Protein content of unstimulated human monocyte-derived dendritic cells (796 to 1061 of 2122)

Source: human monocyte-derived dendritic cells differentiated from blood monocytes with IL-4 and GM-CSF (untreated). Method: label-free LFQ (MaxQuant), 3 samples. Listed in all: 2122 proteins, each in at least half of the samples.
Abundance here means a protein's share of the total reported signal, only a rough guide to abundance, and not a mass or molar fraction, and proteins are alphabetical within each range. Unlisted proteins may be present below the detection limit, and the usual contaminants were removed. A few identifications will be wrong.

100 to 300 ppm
• AARS1 Alanine--tRNA ligase, cytoplasmic
• ABR/BCR Active breakpoint cluster region-related protein
• ACAT1 Acetyl-CoA acetyltransferase, mitochondrial
• ACIN1 Apoptotic chromatin condensation inducer in the nucleus
• ACOT7 Cytosolic acyl coenzyme A thioester hydrolase
• ACOT9 Acyl-coenzyme A thioesterase 9, mitochondrial
• ACSF2 Medium-chain acyl-CoA ligase ACSF2, mitochondrial
• ADH5 Alcohol dehydrogenase class-3
• ADPGK ADP-dependent glucokinase
• AGPS Alkyldihydroxyacetonephosphate synthase, peroxisomal
• AIF1 Allograft inflammatory factor 1
• AIP AH receptor-interacting protein
• AKR7A2/AKR7L/AKR7A3 Aflatoxin B1 aldehyde reductase member 2
• AP1M1/AP1M2 AP-1 complex subunit mu-1
• APPL1 DCC-interacting protein 13-alpha
• ARHGEF6 Rho guanine nucleotide exchange factor 6
• ASAH1 Acid ceramidase
• ATG3 Ubiquitin-like-conjugating enzyme ATG3
• ATOX1 Copper transport protein ATOX1
• ATP5MG ATP synthase F(0) complex subunit g, mitochondrial
• BID BH3-interacting domain death agonist
• BIN2 Bridging integrator 2
• CA2 Carbonic anhydrase 2
• CAB39 Calcium-binding protein 39
• CD81 CD81 antigen
• CHMP4B/CHMP4C Charged multivesicular body protein 4b
• CMPK1 UMP-CMP kinase
• COPE Coatomer subunit epsilon
• CPPED1 Serine/threonine-protein phosphatase CPPED1
• CPT1A Carnitine O-palmitoyltransferase 1, liver isoform
• CPT2 Carnitine O-palmitoyltransferase 2, mitochondrial
• CYBA Cytochrome b-245 light chain
• DHX15 ATP-dependent RNA helicase DHX15
• DLST Dihydrolipoyllysine-residue succinyltransferase component of 2-oxoglutarate dehydrogenase complex, mitochondrial
• DNPEP Aspartyl aminopeptidase
• DOK2 Docking protein 2
• DSTN Destrin
• DYNC1LI1 Cytoplasmic dynein 1 light intermediate chain 1
• DYNLL2 Dynein light chain 2, cytoplasmic
• EEF1B2 Elongation factor 1-beta
• EHD1 EH domain-containing protein 1
• EIF2S2 Eukaryotic translation initiation factor 2 subunit 2
• EIF4B Eukaryotic translation initiation factor 4B
• EIF6 Eukaryotic translation initiation factor 6
• ELANE Neutrophil elastase
• EML4 Echinoderm microtubule-associated protein-like 4
• EPB41L3 Band 4.1-like protein 3
• EWSR1 RNA-binding protein EWS
• FBL rRNA 2'-O-methyltransferase fibrillarin
• FKBP15 FK506-binding protein 15
• FTL Ferritin light chain
• GBP1 Guanylate-binding protein 1
• GET3 ATPase GET3
• GLG1 Golgi apparatus protein 1
• GLO1 Lactoylglutathione lyase
• GNAI3 Guanine nucleotide-binding protein G(i) subunit alpha-3
• GRHPR Glyoxylate reductase/hydroxypyruvate reductase
• HDLBP Vigilin
• HEXA Beta-hexosaminidase subunit alpha
• HMGN2 Non-histone chromosomal protein HMG-17
• HNRNPAB Heterogeneous nuclear ribonucleoprotein A/B
• HNRNPH2 Heterogeneous nuclear ribonucleoprotein H2
• HPRT1 Hypoxanthine-guanine phosphoribosyltransferase
• HSP90AB2P Putative heat shock protein HSP 90-beta 2
• IARS2 Isoleucine--tRNA ligase, mitochondrial
• IDH3A Isocitrate dehydrogenase [NAD] subunit alpha, mitochondrial
• IGF2R Cation-independent mannose-6-phosphate receptor
• KCNAB2/KCNAB1 Voltage-gated potassium channel subunit beta-2
• KLC1 Kinesin light chain 1
• LAMTOR5 Ragulator complex protein LAMTOR5
• LILRB1/LILRA1 Leukocyte immunoglobulin-like receptor subfamily B member 1
• LMAN1 Protein ERGIC-53
• LMAN2 Vesicular integral-membrane protein VIP36
• LNPEP Leucyl-cystinyl aminopeptidase
• LRRC59 Leucine-rich repeat-containing protein 59
• LUC7L2/FMC1 Putative RNA-binding protein Luc7-like 2
• LYPLA1 Acyl-protein thioesterase 1
• MAP1S Microtubule-associated protein 1S
• MARCKS Myristoylated alanine-rich C-kinase substrate
• MAT2A/MAT1A S-adenosylmethionine synthase isoform type-2
• MAT2B Methionine adenosyltransferase 2 subunit beta
• MYO1G/MYO1D Unconventional myosin-Ig
• NCF1/NCF1B/NCF1C Neutrophil cytosol factor 1
• NDRG1 Protein NDRG1
• NDUFAB1 Acyl carrier protein, mitochondrial
• NECAP2 Adaptin ear-binding coat-associated protein 2
• NHERF1 Na(+)/H(+) exchange regulatory cofactor NHE-RF1
• NUTF2 Nuclear transport factor 2
• OLA1 Obg-like ATPase 1
• OPA1 Dynamin-like GTPase OPA1, mitochondrial
• PGM1 Phosphoglucomutase-1
• PIP4K2A Phosphatidylinositol 5-phosphate 4-kinase type-2 alpha
• POR NADPH--cytochrome P450 reductase
• PPA1 Inorganic pyrophosphatase
• PRCP Lysosomal Pro-X carboxypeptidase
• PSMB10 Proteasome subunit beta type-10
• PSMB2 Proteasome subunit beta type-2
• PSMB9 Proteasome subunit beta type-9
• PSMC1 26S proteasome regulatory subunit 4
• PSMD10 26S proteasome non-ATPase regulatory subunit 10
• PSTPIP2 Proline-serine-threonine phosphatase-interacting protein 2
• QPRT Nicotinate-nucleotide pyrophosphorylase [carboxylating]
• RAB2A Ras-related protein Rab-2A
• RANBP1 Ran-specific GTPase-activating protein
• RBBP4 Histone-binding protein RBBP4
• RCSD1 CapZ-interacting protein
• RECQL ATP-dependent DNA helicase Q1
• RNASE2 Non-secretory ribonuclease
• RPL19 Large ribosomal subunit protein eL19
• RPL24 Large ribosomal subunit protein eL24
• RPL35 Large ribosomal subunit protein uL29
• RPL37A/RPL37AP8 Large ribosomal subunit protein eL43
• RPL38 Large ribosomal subunit protein eL38
• RPL9 Large ribosomal subunit protein uL6
• RPS10/RPS10P5 Small ribosomal subunit protein eS10
• RPS28 Small ribosomal subunit protein eS28
• RTCB RNA-splicing ligase RtcB homolog
• RUFY1 RUN and FYVE domain-containing protein 1
• RUVBL1 RuvB-like 1
• SARS1 Serine--tRNA ligase, cytoplasmic
• SDCBP Syntenin-1
• SEC22B Vesicle-trafficking protein SEC22b
• SERPINB8 Serpin B8
• SF1 Splicing factor 1
• SF3A1 Splicing factor 3A subunit 1
• SHMT2 Serine hydroxymethyltransferase, mitochondrial
• SLC25A11 Mitochondrial 2-oxoglutarate/malate carrier protein
• SLC25A24 Mitochondrial adenyl nucleotide antiporter SLC25A24
• SNRNP70 U1 small nuclear ribonucleoprotein 70 kDa
• SNRPA U1 small nuclear ribonucleoprotein A
• SNX1 Sorting nexin-1
• SRSF4 Serine/arginine-rich splicing factor 4
• STK4/STK3 Serine/threonine-protein kinase 4
• STX7 Syntaxin-7
• SUCLG1 Succinate--CoA ligase [ADP/GDP-forming] subunit alpha, mitochondrial
• TCIRG1 V-type proton ATPase 116 kDa subunit a 3
• TECR Very-long-chain enoyl-CoA reductase
• TMED9 Transmembrane emp24 domain-containing protein 9
• TMEM43 Transmembrane protein 43
• TNPO1 Transportin-1
• TOP1/TOP1MT DNA topoisomerase 1
• TRA2B Transformer-2 protein homolog beta
• TUBA4A/TUBA4B Tubulin alpha-4A chain
• TXNDC12 Thioredoxin domain-containing protein 12
• TXNRD1 Thioredoxin reductase 1, cytoplasmic
• U2AF2 Splicing factor U2AF 65 kDa subunit
• UPF1 Regulator of nonsense transcripts 1
• UQCRFS1/UQCRFS1P1 Cytochrome b-c1 complex subunit Rieske, mitochondrial
• ZC3HAV1 Zinc finger CCCH-type antiviral protein 1

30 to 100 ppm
• ABHD14B Putative protein-lysine deacylase ABHD14B
• ACAA1 3-ketoacyl-CoA thiolase, peroxisomal
• ACAD9 Complex I assembly factor ACAD9, mitochondrial
• ACADM Medium-chain specific acyl-CoA dehydrogenase, mitochondrial
• ACAT2 Acetyl-CoA acetyltransferase, cytosolic
• ACP5 Tartrate-resistant acid phosphatase type 5
• ADA2 Adenosine deaminase 2
• ADGRE5/ADGRE2 Adhesion G protein-coupled receptor E5
• ALDH3A2 Aldehyde dehydrogenase family 3 member A2
• ARRB2 Beta-arrestin-2
• ASAP1/ASAP2 Arf-GAP with SH3 domain, ANK repeat and PH domain-containing protein 1
• ATP2A3 Sarcoplasmic/endoplasmic reticulum calcium ATPase 3
• BAX Apoptosis regulator BAX
• BTK Tyrosine-protein kinase BTK
• BUB3 Mitotic checkpoint protein BUB3
• CARD9/CARD11 Caspase recruitment domain-containing protein 9
• CASP1/CARD16 Caspase-1
• CD1C T-cell surface glycoprotein CD1c
• CD40 Tumor necrosis factor receptor superfamily member 5
• CLINT1 Clathrin interactor 1
• COX6B1 Cytochrome c oxidase subunit 6B1
• CPNE1 Copine-1
• CPNE3/CPNE8/CPNE5/… Copine-3
• CSDE1 Cold shock domain-containing protein E1
• DDX1 ATP-dependent RNA helicase DDX1
• DDX6 Probable ATP-dependent RNA helicase DDX6
• DNAJA1 DnaJ homolog subfamily A member 1
• DNAJC8 DnaJ homolog subfamily C member 8
• DNM1L Dynamin-1-like protein
• DNPH1 5-hydroxymethyl-dUMP N-hydrolase
• DOCK10/DOCK9 Dedicator of cytokinesis protein 10
• DOCK8/DOCK6 Dedicator of cytokinesis protein 8
• DPP3 Dipeptidyl peptidase 3
• DPP9 Dipeptidyl peptidase 9
• EIF3F Eukaryotic translation initiation factor 3 subunit F
• EIF3K Eukaryotic translation initiation factor 3 subunit K
• EIF4A2 Eukaryotic initiation factor 4A-II
• EIF4G2 Eukaryotic translation initiation factor 4 gamma 2
• ELOB Elongin-B
• ELOC Elongin-C
• FABP4 Fatty acid-binding protein, adipocyte
• FGD2 FYVE, RhoGEF and PH domain-containing protein 2
• GCN1 Stalled ribosome sensor GCN1
• GLB1/GLB1L Beta-galactosidase
• GNB4 Guanine nucleotide-binding protein subunit beta-4
• GPD2 Glycerol-3-phosphate dehydrogenase, mitochondrial
• HADH Hydroxyacyl-coenzyme A dehydrogenase, mitochondrial
• HAGH Hydroxyacylglutathione hydrolase, mitochondrial
• HLA-C HLA class I histocompatibility antigen, C alpha chain
• HNMT Histamine N-methyltransferase
• IMPDH1 Inosine-5'-monophosphate dehydrogenase 1
• IPO5/RANBP6 Importin-5
• IRF5 Interferon regulatory factor 5
• IST1 IST1 homolog
• LAMTOR3 Ragulator complex protein LAMTOR3
• LARS1 Leucine--tRNA ligase, cytoplasmic
• LBR Delta(14)-sterol reductase LBR
• LCP2 Lymphocyte cytosolic protein 2
• LMNB2 Lamin-B2
• LONP1 Lon protease homolog, mitochondrial
• LRP1 Prolow-density lipoprotein receptor-related protein 1
• MBOAT7 Membrane-bound acylglycerophosphatidylinositol O-acyltransferase MBOAT7
• MGST3 Glutathione S-transferase 3, mitochondrial
• MYO1E Unconventional myosin-Ie
• NDUFA8 NADH dehydrogenase [ubiquinone] 1 alpha subcomplex subunit 8
• NOP56 Nucleolar protein 56
• NUP210 Nuclear pore membrane glycoprotein 210
• PDLIM7 PDZ and LIM domain protein 7
• PLBD1 Phospholipase B-like 1
• PLBD2 Putative phospholipase B-like 2
• PPM1F Protein phosphatase 1F
• PPP2CA/PPP2CB Serine/threonine-protein phosphatase 2A catalytic subunit alpha isoform
• PPT1 Palmitoyl-protein thioesterase 1
• PREP Prolyl endopeptidase
• PRKAR2A/PRKAR2B cAMP-dependent protein kinase type II-alpha regulatory subunit
• PRMT1/PRMT8 Protein arginine N-methyltransferase 1
• PRPF8 Pre-mRNA-processing-splicing factor 8
• PSMD12 26S proteasome non-ATPase regulatory subunit 12
• PSMD14 26S proteasome non-ATPase regulatory subunit 14
• PTPN12 Tyrosine-protein phosphatase non-receptor type 12
• RAB1B/RAB1C Ras-related protein Rab-1B
• RAB31 Ras-related protein Rab-31
• RBM3 RNA-binding protein 3
• RFTN1 Raftlin
• RNASET2 Ribonuclease T2
• RPL27A Large ribosomal subunit protein uL15
• RPL36AL/RPL36A Ribosomal protein eL42-like
• RPS24 Small ribosomal subunit protein eS24
• RTN3 Reticulon-3
• SACM1L Phosphatidylinositol-3-phosphatase SAC1
• SARNP SAP domain-containing ribonucleoprotein
• SEC61A1/SEC61A2 Protein transport protein Sec61 subunit alpha isoform 1
• SERPINB9 Serpin B9
• SFXN3 Sideroflexin-3
• SMC1A Structural maintenance of chromosomes protein 1A
• SNRNP200 U5 small nuclear ribonucleoprotein 200 kDa helicase
• SNRPD3 Small nuclear ribonucleoprotein Sm D3
• SNRPF Small nuclear ribonucleoprotein F
• SNU13 NHP2-like protein 1
• SRSF2/SRSF8 Serine/arginine-rich splicing factor 2
• SSBP1 Single-stranded DNA-binding protein, mitochondrial
• STAT3 Signal transducer and activator of transcription 3
• STAT5A Signal transducer and activator of transcription 5A
• SUCLG2 Succinate--CoA ligase [GDP-forming] subunit beta, mitochondrial
• SYNGR2 Synaptogyrin-2
• TAP2/ABCB8 Antigen peptide transporter 2
• TARS1/TARS3 Threonine--tRNA ligase 1, cytoplasmic
• TBCB Tubulin-folding cofactor B
• TPR Nucleoprotein TPR
• TSN Translin
• UBE2V1 Ubiquitin-conjugating enzyme E2 variant 1
• UQCRB Cytochrome b-c1 complex subunit 7
• UQCRH Cytochrome b-c1 complex subunit 6, mitochondrial
• USP9X/USP9Y Ubiquitin carboxyl-terminal hydrolase 9X
• VPS13C Intermembrane lipid transfer protein VPS13C
• VPS26A Vacuolar protein sorting-associated protein 26A
• WASF2 Actin-binding protein WASF2